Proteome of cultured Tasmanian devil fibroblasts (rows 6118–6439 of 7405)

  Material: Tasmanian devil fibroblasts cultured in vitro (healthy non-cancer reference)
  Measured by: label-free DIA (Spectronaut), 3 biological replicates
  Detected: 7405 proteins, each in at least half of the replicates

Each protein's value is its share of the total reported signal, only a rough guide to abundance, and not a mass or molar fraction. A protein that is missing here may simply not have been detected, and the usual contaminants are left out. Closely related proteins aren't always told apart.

Lysyl oxidase homolog (LOX): 4.7 ppm; FAD dependent oxidoreductase domain containing 2 (FOXRED2): 4.7 ppm; Clathrin/coatomer adaptor adaptin-like N-terminal domain-containing protein (A0A7N4P5L0): 4.7 ppm, detected in 2 of 3; Protein MTO1 homolog, mitochondrial (MTO1): 4.7 ppm; Methyltransferase like 18 (METTL18): 4.7 ppm; non-specific serine/threonine protein kinase (ARAF): 4.7 ppm; COMM domain-containing protein (COMMD6): 4.7 ppm; Pogo transposable element derived with ZNF domain (POGZ): 4.7 ppm.
Coagulation factor V (F5): 4.7 ppm, detected in 2 of 3; Diphthine--ammonia ligase (DPH6): 4.7 ppm; Mothers against decapentaplegic homolog (SMAD4): 4.7 ppm; Multivesicular body subunit 12A (MVB12A): 4.7 ppm; Arginine and serine rich coiled-coil 1 (RSRC1): 4.7 ppm; Snurportin-1 (SNUPN): 4.7 ppm; RNA polymerase II subunit D (POLR2D): 4.7 ppm; Gamma-secretase subunit APH-1 (APH1A): 4.7 ppm.
valine--tRNA ligase (VARS2): 4.7 ppm; THAP domain containing 11 (THAP11): 4.7 ppm; Uncharacterized protein (LOC100913369): 4.7 ppm; TATA element modulatory factor 1 (TMF1): 4.7 ppm; NIMA related kinase 10 (NEK10): 4.7 ppm; DNA-directed RNA polymerase subunit (POLR1F): 4.7 ppm; Leukocyte receptor cluster member 8 (LENG8): 4.7 ppm; Adhesion G protein-coupled receptor A2 (ADGRA2): 4.7 ppm.
General transcription factor IIIC subunit 5 (GTF3C5): 4.7 ppm; Kinesin family member 13A (KIF13A): 4.7 ppm; Beta-sarcoglycan (SGCB): 4.7 ppm; Zinc finger CCHC-type containing 17 (ZCCHC17): 4.7 ppm; GRAM domain containing 2B (GRAMD2B): 4.7 ppm; Dual specificity phosphatase 22 (DUSP22): 4.6 ppm; tRNA pseudouridine(55) synthase (PUS10): 4.6 ppm; Protein phosphatase, Mg2+/Mn2+ dependent 1L (PPM1L): 4.6 ppm.
Chromosome 10 open reading frame 88 (C10orf88): 4.6 ppm; Protein kinase domain-containing protein (TAOK2): 4.6 ppm; Myosin XVIIIA (A0A7N4PCV3): 4.6 ppm; Cytochrome c oxidase assembly protein COX16 homolog, mitochondrial (COX16): 4.6 ppm; Adenylate cyclase type 7 (ADCY7): 4.6 ppm; Family with sequence similarity 172 member A (FAM172A): 4.6 ppm; Rho GTPase activating protein 23 (ARHGAP23): 4.6 ppm; PAX interacting protein 1 (PAXIP1): 4.6 ppm.
Transport and golgi organization 2 homolog (G3W3N2): 4.6 ppm; Transcription factor 3 (TCF3): 4.6 ppm; Kelch like family member 8 (KLHL8): 4.6 ppm; LysM domain containing 2 (LYSMD2): 4.6 ppm, detected in 2 of 3; NGFI-A binding protein 1 (NAB1): 4.6 ppm; DNA helicase (CHD3): 4.6 ppm; Oxysterol-binding protein (OSBPL6): 4.6 ppm; Leucine-rich repeat-containing protein 14 (LOC116420719): 4.6 ppm.
Armadillo repeat-containing domain-containing protein (ARMC10): 4.6 ppm; Protein-S-isoprenylcysteine O-methyltransferase (ICMT): 4.6 ppm, detected in 2 of 3; Reticulophagy regulator family member 2 (RETREG2): 4.6 ppm; Dedicator of cytokinesis 6 (DOCK6): 4.6 ppm; RB transcriptional corepressor like 1 (RBL1): 4.6 ppm; ArfGAP with GTPase domain, ankyrin repeat and PH domain 3 (AGAP3): 4.6 ppm; Mitogen-activated protein kinase kinase kinase 2 (MAP3K2): 4.6 ppm; Telomerase-binding protein EST1A (SMG6): 4.6 ppm.
Centrosomal protein 97 (CEP97): 4.6 ppm; Chromosome 15 open reading frame 61 (C15orf61): 4.6 ppm; HECT domain and ankyrin repeat containing E3 ubiquitin protein ligase 1 (HACE1): 4.6 ppm; Laminin subunit alpha 4 (LAMA4): 4.6 ppm; Euchromatic histone lysine methyltransferase 1 (EHMT1): 4.6 ppm; DnaJ heat shock protein family (Hsp40) member B5 (DNAJB5): 4.6 ppm; Calmodulin regulated spectrin associated protein 1 (CAMSAP1): 4.6 ppm; Transcription initiation factor IIF subunit alpha (G3VB80): 4.6 ppm, detected in 2 of 3.
Zinc finger CCCH-type containing 12A (ZC3H12A): 4.6 ppm; Snail family transcriptional repressor 2 (SNAI2): 4.6 ppm; S-adenosylmethionine synthase (MAT1A): 4.6 ppm; Histone-lysine N-methyltransferase EZH2 (EZH2): 4.5 ppm; Serine protease 23 (PRSS23): 4.5 ppm; Solute carrier family 39 member 13 (SLC39A13): 4.5 ppm; Myb-like domain-containing protein (TTF1): 4.5 ppm; TRAF family member associated NFKB activator (TANK): 4.5 ppm, detected in 2 of 3.
Activator of basal transcription 1 (LOC100923033): 4.5 ppm; A-kinase anchoring protein 9 (AKAP9): 4.5 ppm; Transmembrane protein 126B (TMEM126B): 4.5 ppm; Kinesin family member 7 (KIF7): 4.5 ppm; Phosphoinositide-3-kinase regulatory subunit 2 (PIK3R2): 4.5 ppm; 6-pyruvoyl tetrahydrobiopterin synthase (PTS): 4.5 ppm; Ubiquitin specific peptidase 38 (USP38): 4.5 ppm; Single-strand-selective monofunctional uracil-DNA glycosylase 1 (SMUG1): 4.5 ppm.
Polyamine modulated factor 1 (PMF1): 4.5 ppm; Helicase like transcription factor (HLTF): 4.5 ppm; HAUS augmin-like complex subunit 6 N-terminal domain-containing protein (HAUS6): 4.5 ppm; Tyrosine-protein kinase (ABL2): 4.5 ppm; Tetratricopeptide repeat domain 5 (TTC5): 4.5 ppm; DNA (cytosine-5-)-methyltransferase (DNMT3A): 4.5 ppm; Fatty acid desaturase 3 (FADS3): 4.5 ppm; 2-methoxy-6-polyprenyl-1,4-benzoquinol methylase, mitochondrial (COQ5): 4.5 ppm.
Dynamin-binding protein (DNMBP): 4.5 ppm; Mis18 domain-containing protein (MIS18A): 4.5 ppm; uroporphyrinogen-III synthase (UROS): 4.5 ppm; Phosphoglycerate mutase (PGAM2): 4.5 ppm; Multivesicular body subunit 12B (MVB12B): 4.5 ppm; Cadherin domain-containing protein (CDH7): 4.5 ppm, detected in 2 of 3; Kelch-like protein 15 (KLHL15): 4.5 ppm; Ciliogenesis and planar polarity effector 2 (CPLANE2): 4.5 ppm, detected in 2 of 3.
GH3 domain containing (GHDC): 4.5 ppm; Glycine amidinotransferase (GATM): 4.5 ppm, detected in 2 of 3; Hypoxia inducible factor 1 subunit alpha inhibitor (HIF1AN): 4.5 ppm; DDB1 and CUL4 associated factor 6 (DCAF6): 4.5 ppm; Growth arrest specific 6 (GAS6): 4.4 ppm; Glycolipid transfer protein (GLTP): 4.4 ppm; Hook microtubule tethering protein 2 (HOOK2): 4.4 ppm; Helicase, POLQ like (HELQ): 4.4 ppm.
Fucosyltransferase (FUT4): 4.4 ppm; ERCC excision repair 5, endonuclease (ERCC5): 4.4 ppm; TBC1 domain family member 2 (TBC1D2): 4.4 ppm; Cytochrome c oxidase copper chaperone COX17 (LOC100919403): 4.4 ppm; Discoidin, CUB and LCCL domain containing 2 (DCBLD2): 4.4 ppm, detected in 2 of 3; E3 ubiquitin-protein ligase (RNF146): 4.4 ppm; Meiosis regulator and mRNA stability factor 1 (MARF1): 4.4 ppm; Transcription initiation factor IIE subunit beta (GTF2E2): 4.4 ppm.
Nuclear receptor coactivator (NCOA1): 4.4 ppm, detected in 2 of 3; Palmitoyltransferase (ZDHHC13): 4.4 ppm; RNA/RNP complex-1-interacting phosphatase (DUSP11): 4.4 ppm; Calcium-transporting ATPase (ATP2C1): 4.4 ppm; Zinc finger protein 532 (ZNF532): 4.4 ppm; RecF/RecN/SMC N-terminal domain-containing protein (G3VLM8): 4.4 ppm; Oxytocin receptor (OXTR): 4.4 ppm, detected in 2 of 3; [histone H3]-lysine(36) N-trimethyltransferase (SETD2): 4.4 ppm.
Zinc finger and BTB domain containing 2 (ZBTB2): 4.4 ppm; Intraflagellar transport 27 (IFT27): 4.4 ppm; Ubinuclein 2 (UBN2): 4.4 ppm; Vav guanine nucleotide exchange factor 2 (VAV2): 4.4 ppm; Peroxisomal biogenesis factor 26 (PEX26): 4.4 ppm; Actinin alpha 3 (ACTN3): 4.4 ppm; Nuclear receptor corepressor 1 (NCOR1): 4.4 ppm; Bifunctional lysine-specific demethylase and histidyl-hydroxylase (RIOX2): 4.4 ppm.
Metallophosphoesterase 1 (MPPE1): 4.4 ppm; Uncharacterized protein (TRIM72): 4.4 ppm; Collagen type IV alpha 2 chain (COL4A2): 4.4 ppm; Tetratricopeptide repeat domain 7A (TTC7A): 4.4 ppm; Retinoic acid induced 1 (RAI1): 4.4 ppm; non-specific serine/threonine protein kinase (LRRK2): 4.4 ppm; Calcium-activated potassium channel subunit alpha-1 (KCNMA1): 4.4 ppm; Toll-like receptor 2 (TLR2): 4.4 ppm.
Adipose-secreted signaling protein (C2H20orf27): 4.4 ppm; Major facilitator superfamily domain containing 6 (MFSD6): 4.3 ppm, detected in 2 of 3; Neurobeachin like 1 (NBEAL1): 4.3 ppm; Nuclear speckle splicing regulatory protein 1 (NSRP1): 4.3 ppm; FERM domain containing 4A (FRMD4A): 4.3 ppm; Carboxypeptidase Z (CPZ): 4.3 ppm; Glutamyl-tRNA(Gln) amidotransferase subunit B, mitochondrial (GATB): 4.3 ppm; Haloacid dehalogenase like hydrolase domain containing 5 (HDHD5): 4.3 ppm.
rRNA adenine N(6)-methyltransferase (DIMT1): 4.3 ppm; Phosphatidylcholine transfer protein (PCTP): 4.3 ppm; Ankyrin repeat domain 44 (ANKRD44): 4.3 ppm; TGF-beta activated kinase 1 (MAP3K7) binding protein 2 (TAB2): 4.3 ppm; Cytoplasmic dynein 2 light intermediate chain 1 (DYNC2LI1): 4.3 ppm; Diacylglycerol kinase (DGKE): 4.3 ppm; CREB regulated transcription coactivator 1 (CRTC1): 4.3 ppm; Protein S100 (S100A2): 4.3 ppm.
Coenzyme Q8A (COQ8A): 4.3 ppm, detected in 2 of 3; Mitochondrial ribosomal protein L20 (MRPL20): 4.3 ppm; Latent transforming growth factor beta binding protein 2 (LTBP2): 4.3 ppm; Proline and serine rich 1 (PROSER1): 4.3 ppm; Kinesin family member 16B (KIF16B): 4.3 ppm, detected in 2 of 3; Regulatory factor X5 (RFX5): 4.3 ppm; LisH domain-containing protein (TAF5): 4.3 ppm; Synapsin I (SYN1): 4.3 ppm, detected in 2 of 3.
Chromo domain-containing protein (MPHOSPH8): 4.3 ppm; RING-type domain-containing protein (MEX3B): 4.3 ppm, detected in 2 of 3; [heparan sulfate]-glucosamine N-sulfotransferase (NDST1): 4.3 ppm; Cold shock domain containing C2 (CSDC2): 4.3 ppm, detected in 2 of 3; Mitochondrial translational initiation factor 3 (MTIF3): 4.3 ppm; KIAA0040 (KIAA0040): 4.3 ppm; thioredoxin-disulfide reductase (TXNRD2): 4.3 ppm; riboflavin kinase (RFK): 4.3 ppm.
Uncharacterized protein (G3WA88): 4.3 ppm; NUAK family kinase 2 (NUAK2): 4.3 ppm; Sirtuin 3 (SIRT3): 4.3 ppm; Aprataxin (APTX): 4.3 ppm; PAN2-PAN3 deadenylation complex subunit PAN3 (PAN3): 4.3 ppm; PRELI domain containing 2 (PRELID2): 4.3 ppm, detected in 2 of 3; ERCC excision repair 4, endonuclease catalytic subunit (ERCC4): 4.2 ppm; Nuclear envelope integral membrane protein 2 (NEMP2): 4.2 ppm.
Protein kinase domain-containing protein (LOC100927409): 4.2 ppm; Tight junction-associated protein 1 domain-containing protein (TJAP1): 4.2 ppm; non-specific serine/threonine protein kinase (MARK4): 4.2 ppm; Origin recognition complex subunit 5 (ORC5): 4.2 ppm; Dystrobrevin alpha (DTNA): 4.2 ppm; C3H1-type domain-containing protein (A0A7N4V575): 4.2 ppm; Myogenic factor (MYOD1): 4.2 ppm; Collagen type XVI alpha 1 chain (COL16A1): 4.2 ppm.
TGF-beta family profile domain-containing protein (LOC105749783): 4.2 ppm; Peroxisome assembly protein 12 (PEX12): 4.2 ppm, detected in 2 of 3; Guanylate cyclase (NPR2): 4.2 ppm; ST3 beta-galactoside alpha-2,3-sialyltransferase 1 (ST3GAL1): 4.2 ppm; F-box protein 28 (FBXO28): 4.2 ppm; Chromosome 2 open reading frame 69 (C2orf69): 4.2 ppm; ABC transporter domain-containing protein (ABCA9): 4.2 ppm, detected in 2 of 3; tRNA N(3)-methylcytidine methyltransferase (METTL2A): 4.2 ppm.
Tetraspanin (TSPAN14): 4.2 ppm; GABA type A receptor-associated protein (GABARAP): 4.2 ppm; ETS variant transcription factor 6 (ETV6): 4.2 ppm; Choline dehydrogenase (CHDH): 4.2 ppm; Tyrosine-protein kinase (FGR): 4.2 ppm; WD repeat-containing protein 76 (WDR76): 4.2 ppm, detected in 2 of 3; Nudix hydrolase 16 like 1 (NUDT16L1): 4.2 ppm; Serpin domain-containing protein (LOC111719513): 4.2 ppm.
Tetratricopeptide repeat protein 39B (TTC39B): 4.2 ppm; Chromo domain-containing protein (CDYL): 4.2 ppm; ADAM metallopeptidase domain 15 (ADAM15): 4.2 ppm, detected in 2 of 3; WWC family member 3 (WWC3): 4.2 ppm; protein-serine/threonine phosphatase (CTDSP1): 4.2 ppm; GRB2 associated binding protein 1 (GAB1): 4.2 ppm; R3H domain containing 2 (R3HDM2): 4.1 ppm; Glutamyl-tRNA(Gln) amidotransferase subunit A, mitochondrial (QRSL1): 4.1 ppm.
Cellular communication network factor 2 (CCN2): 4.1 ppm; Dickkopf WNT signaling pathway inhibitor 3 (DKK3): 4.1 ppm, detected in 2 of 3; Mediator of RNA polymerase II transcription subunit 8 (MED8): 4.1 ppm; Myocardin related transcription factor B (MRTFB): 4.1 ppm; Inositol-3-phosphate synthase 1 (ISYNA1): 4.1 ppm; 2-oxoglutarate and iron dependent oxygenase domain containing 3 (OGFOD3): 4.1 ppm; Retinoic acid receptor RXR (RXRA): 4.1 ppm; Lysine demethylase 1B (KDM1B): 4.1 ppm.
EF-hand calcium binding domain 7 (EFCAB7): 4.1 ppm; Shootin-1 (SHTN1): 4.1 ppm; Bombesin receptor activated protein (C6orf89): 4.1 ppm; Centrosomal protein 112 (CEP112): 4.1 ppm, detected in 2 of 3; Cyclin-dependent kinase inhibitor 3 (CDKN3): 4.1 ppm; Rho guanine nucleotide exchange factor 11 (ARHGEF11): 4.1 ppm; Palmitoyltransferase (ZDHHC15): 4.1 ppm; ABC transporter domain-containing protein (ABCD1): 4.1 ppm.
CDAN1-interacting nuclease 1 (CDIN1): 4.1 ppm; RAB28, member RAS oncogene family (RAB28): 4.1 ppm; Regulatory factor X associated ankyrin containing protein (RFXANK): 4.1 ppm, detected in 2 of 3; Stanniocalcin 2 (STC2): 4.1 ppm; Integrator complex subunit 5 (INTS5): 4.1 ppm; Abhydrolase domain containing 13 (ABHD13): 4.1 ppm; Surfeit 2 (SURF2): 4.1 ppm; Zinc finger and BTB domain containing 33 (ZBTB33): 4.1 ppm, detected in 2 of 3.
GTP binding protein 10 (GTPBP10): 4.1 ppm; Dehydrogenase/reductase 3 (DHRS3): 4.1 ppm, detected in 2 of 3; Cytochrome c oxidase assembly factor COX14 (A0A7N4PNM4): 4.1 ppm; Centromere protein K (CENPK): 4.1 ppm; DUF3715 domain-containing protein (TASOR2): 4.1 ppm; Protein SAAL1 (SAAL1): 4.1 ppm; Phospholipid-transporting ATPase (ATP8A1): 4.1 ppm, detected in 2 of 3; RING-type E3 ubiquitin transferase (TTC3): 4.1 ppm.
Asteroid homolog 1 (ASTE1): 4 ppm; Hyaluronidase (HYAL2): 4 ppm; Lys-63-specific deubiquitinase (BRCC3): 4 ppm; Kelch domain containing 2 (KLHDC2): 4 ppm; SEC14 like lipid binding 2 (SEC14L2): 4 ppm; Tyrosyl-DNA phosphodiesterase 1 (TDP1): 4 ppm; Mitochondrial amidoxime reducing component 2 (MTARC2): 4 ppm; DNA replication complex GINS protein SLD5 (GINS4): 4 ppm.
Centrin 3 (CETN3): 4 ppm; phosphoinositide 5-phosphatase (INPP5B): 4 ppm; Phosphatidylinositol 3-kinase regulatory subunit alpha (PIK3R1): 4 ppm; Swi5-dependent recombination DNA repair protein 1 homolog (SFR1): 4 ppm; SEC14 like lipid binding 1 (SEC14L1): 4 ppm; Non-SMC condensin II complex subunit G2 (NCAPG2): 4 ppm; protein-tyrosine-phosphatase (PTPRO): 4 ppm, detected in 2 of 3; MLLT3 super elongation complex subunit (MLLT3): 4 ppm.
ArfGAP with GTPase domain, ankyrin repeat and PH domain 1 (AGAP1): 4 ppm; M-phase phosphoprotein 6 (MPHOSPH6): 4 ppm; PHD finger protein 3 (PHF3): 4 ppm; ATPase cation transporting 13A2 (ATP13A2): 4 ppm; Large ribosomal subunit protein uL10m (MRPL10): 4 ppm; Plasmolipin (PLLP): 4 ppm, detected in 2 of 3; TELO2 interacting protein 1 (TTI1): 4 ppm; ADAM metallopeptidase with thrombospondin type 1 motif 2 (ADAMTS2): 4 ppm.
Dynein light chain (A0A7N4NJW8): 4 ppm, detected in 2 of 3; DENN domain containing 5B (DENND5B): 4 ppm; DGCR8 microprocessor complex subunit (DGCR8): 4 ppm; Myotubularin related protein 12 (MTMR12): 4 ppm; POZ/BTB and AT hook containing zinc finger 1 (A0A7N4P656): 4 ppm; Biogenesis of lysosome-related organelles complex 1 subunit 5 (BLOC1S5): 4 ppm; Serine/threonine/tyrosine interacting protein (STYX): 4 ppm; Unc-13 homolog B (LOC100918963): 4 ppm.
Zinc finger protein 512B (ZNF512B): 4 ppm; Multiple EGF like domains 6 (MEGF6): 4 ppm; Bromodomain containing 8 (BRD8): 4 ppm; CKLF like MARVEL transmembrane domain containing 3 (CMTM3): 4 ppm; MRG domain-containing protein (LOC100919640): 4 ppm; ATP-dependent RNA helicase (DDX55): 4 ppm; Sortilin 1 (SORT1): 4 ppm; MCP methyltransferase CheR-type SAM-binding domain-containing protein (LOC100927648): 3.9 ppm.
Integral membrane protein 2 (ITM2C): 3.9 ppm; NEDD4 binding protein 1 (N4BP1): 3.9 ppm; NSL1 component of MIS12 kinetochore complex (NSL1): 3.9 ppm; PMS1 homolog 2, mismatch repair system component (PMS2): 3.9 ppm; Pecanex-like protein (PCNX3): 3.9 ppm; tRNA:m(4)X modification enzyme TRM13 (TRMT13): 3.9 ppm; Periaxin (PRX): 3.9 ppm; Zinc finger CCHC-type containing 10 (ZCCHC10): 3.9 ppm.
Pleckstrin homology domain containing A3 (PLEKHA3): 3.9 ppm; RING-type domain-containing protein (RBX1): 3.9 ppm; Dishevelled associated activator of morphogenesis 1 (DAAM1): 3.9 ppm; Oxysterol-binding protein (OSBPL3): 3.9 ppm, detected in 2 of 3; Testis development related protein (TDRP): 3.9 ppm; TNFAIP3 interacting protein 1 (TNIP1): 3.9 ppm; CDGSH iron sulfur domain 3 (CISD3): 3.9 ppm, detected in 2 of 3; Rad50/SbcC-type AAA domain-containing protein (A0A7N4PJV4): 3.9 ppm.
Chromosome 1 open reading frame 35 (C1orf35): 3.9 ppm; Transcription initiation factor TFIID subunit 12 (TAF12): 3.9 ppm; 5-oxoprolinase, ATP-hydrolysing (OPLAH): 3.9 ppm; Centrosomal protein POC5 (POC5): 3.9 ppm; FAT atypical cadherin 1 (FAT1): 3.9 ppm; TELO2 interacting protein 2 (TTI2): 3.9 ppm; Apoptosis associated tyrosine kinase (AATK): 3.9 ppm, detected in 2 of 3; non-specific serine/threonine protein kinase (MAST2): 3.9 ppm.
Tripartite motif containing 24 (TRIM24): 3.9 ppm; Ankyrin repeat and sterile alpha motif domain containing 1A (ANKS1A): 3.9 ppm; Transmembrane protein 53 (TMEM53): 3.9 ppm; BUD13 homolog (BUD13): 3.9 ppm; Chromatin licensing and DNA replication factor 1 (CDT1): 3.9 ppm; non-specific serine/threonine protein kinase (PAK4): 3.9 ppm; Transcription initiation factor IIA gamma chain (GTF2A2): 3.9 ppm; Thioredoxin like 4B (TXNL4B): 3.9 ppm.
Inter-alpha-trypsin inhibitor heavy chain 2 (ITIH2): 3.9 ppm; PDZ domain-containing protein (SLC9A3R1): 3.9 ppm; ATP binding cassette subfamily C member 9 (ABCC9): 3.9 ppm; Pericentrin/AKAP-450 centrosomal targeting domain-containing protein (LOC100934717): 3.8 ppm; Rho guanine nucleotide exchange factor 9 (ARHGEF9): 3.8 ppm; Nudix hydrolase domain-containing protein (A0A7N4PDH6): 3.8 ppm; Cell division cycle associated 5 (CDCA5): 3.8 ppm; Bridge-like lipid transfer protein family member 2 (BLTP2): 3.8 ppm.
Zinc finger protein 618 (ZNF618): 3.8 ppm; Serine/threonine-protein kinase Chk1 (CHEK1): 3.8 ppm, detected in 2 of 3.